## Negative-ion metabolite profile of vehicle-treated human NCI/ADR-RES chemoresistant ovarian cancer cells

NCI/ADR-RES is a multidrug-resistant derivative of the OVCAR-8 ovarian cancer line. It overexpresses the drug-efflux pump ABCB1 and draws much of its ATP from mitochondria. These vehicle-treated cells were extracted in cold methanol–acetonitrile–water and analysed by negative-ion LC-MS, which captures organic acids, sugar phosphates and nucleotides.

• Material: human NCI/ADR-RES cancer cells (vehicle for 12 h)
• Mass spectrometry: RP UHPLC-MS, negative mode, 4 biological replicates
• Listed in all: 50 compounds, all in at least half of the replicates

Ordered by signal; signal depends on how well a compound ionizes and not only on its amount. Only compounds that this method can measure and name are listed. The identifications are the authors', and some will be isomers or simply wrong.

metabolite,found in
Malic acid,4/4
Hypoxanthine,4/4
Lactic acid,4/4
Citric acid,4/4
ATP,4/4
Inosine,4/4
Pyrophosphate,4/4
UDP-N-acetylglucosamine,4/4
5-Oxoproline,4/4
Ribose 1-phosphate,4/4
Succinic acid,4/4
UDP,4/4
UTP,4/4
ADP,4/4
Fumaric acid,4/4
trans-4-Hydroxyproline,4/4
UDP-glucose,4/4
Adenine,4/4
Glucose,4/4
GTP,4/4
GDP,4/4
CTP,4/4
Oxaloacetic acid,4/4
CDP,4/4
UMP,4/4
2-Phosphoglyceric acid or 3-Phosphoglyceric acid,4/4
Phosphocreatine,4/4
N-Acetylneuraminic acid,4/4
Cystathionine,4/4
"Fructose 1,6-bisphosphate",4/4
Glycerol 3-phosphate,4/4
2-Hydroxyglutaric acid or Citramalic acid,4/4
GMP,4/4
Guanosine,4/4
Cytidine,4/4
CMP-N-acetylneuraminic acid,4/4
CMP,4/4
Sedoheptulose 1-phosphate,4/4
Dehydroascorbic acid,4/4
2-Oxoglutaric acid,4/4
Glycerone sulfate,4/4
Adenylosuccinic acid,4/4
Ascorbic acid,4/4
gamma-Glutamylcysteine,4/4
dTMP,4/4
Adenosine,4/4
Phosphoenolpyruvic acid,4/4
Erythrose 4-phosphate,4/4
Phosphoethanolamine,3/4
PRPP,4/4

Malate, hypoxanthine and lactate give the strongest signals, with citrate and ATP also prominent. ATP is well above ADP, as expected for healthy respiring cells. 2-Oxoglutarate is low relative to citrate and malate.